== DNM2, dynamin GTPase, Macaca fascicularis [A0A2K5WRZ9] ==

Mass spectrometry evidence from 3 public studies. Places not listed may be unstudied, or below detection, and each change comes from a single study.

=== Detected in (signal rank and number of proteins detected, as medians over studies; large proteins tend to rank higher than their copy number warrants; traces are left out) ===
- spinal cord — rank 460 of 5200 (1 study)
- cerebral cortex — rank 910 of 5300 (1 study)
- liver — rank 1700 of 4300 (1 study)

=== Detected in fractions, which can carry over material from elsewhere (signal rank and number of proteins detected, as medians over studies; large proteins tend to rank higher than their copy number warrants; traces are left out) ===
- cerebral cortex, synaptosomes — rank 1600 of 7900 (1 study)